## UDP-GlcNAc

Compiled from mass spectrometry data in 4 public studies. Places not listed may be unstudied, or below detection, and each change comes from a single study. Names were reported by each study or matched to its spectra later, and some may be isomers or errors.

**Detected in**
K562 cells (Homo sapiens); 1 study
CAR-T cells (Homo sapiens); 1 study
SEM cells (Homo sapiens); 1 study
NALM-6 cells (Homo sapiens); 1 study
REH cells (Homo sapiens); 1 study
MEL cells (Mus musculus); 1 study
cecum (Mus musculus); 1 study

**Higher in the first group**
human MOLT16 leukemia cells; BCS plus copper chloride vs BCS alone: 2.4-fold (n=3)
human NALM6 leukemia cells; BCS plus copper chloride vs BCS alone: 7-fold (n=3)
human SEM leukemia cells; BCS with CuCl2 rescue vs BCS alone: 5.1-fold (n=3)
human SEM leukemia cells overexpressing AOX vs human SEM leukemia cells expressing RFP; AOX overexpression vs RFP, both treated with 50 uM BCS: 1.8-fold (n=3)
human SEM leukemia cells; pyruvate and uridine supplementation vs none, both with 50 uM BCS: 3.2-fold (n=3)
human SEM leukemia cells; pyruvate and uridine vs vehicle: 1.8-fold (n=3)
human SEM leukemia cells expressing Cas9 and a control intergenic sgRNA; pyruvate and uridine vs vehicle, in control sgRNA cells: 2.1-fold (n=3)
human SEM leukemia cells expressing Cas9 and an SLC31A1-targeting sgRNA; pyruvate and uridine vs vehicle, in SLC31A1 knockout cells: 2.5-fold (n=3)

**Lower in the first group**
human MOLT16 leukemia cells; BCS vs vehicle: 2.9-fold (n=3)
human NALM6 leukemia cells; BCS vs vehicle: 6.2-fold (n=3)
human NALM6 B-cell acute lymphoblastic leukemia cells; BCS copper chelation (6-8 days) vs vehicle: 7-fold (n=3)
human SEM leukemia cells; SLC31A1 knockout vs intergenic control sgRNA: 1.6-fold (n=6)
human SEM leukemia cells; BCS vs vehicle: 4.8-fold (n=3)
human SEM leukemia cells expressing RFP; 50 uM BCS for 14 days vs vehicle, in RFP-expressing cells: 2.6-fold (n=3)
human SEM leukemia cells; BCS vs vehicle: 2.3-fold (n=3)
human SEM leukemia cells expressing Cas9 and an SLC31A1-targeting sgRNA vs human SEM leukemia cells expressing Cas9 and a control intergenic sgRNA; SLC31A1 knockout vs control sgRNA, both vehicle: 1.5-fold (n=3)
human SEM B-cell acute lymphoblastic leukemia cells; BCS copper chelation (6-8 days) vs vehicle: 2.1-fold (n=3)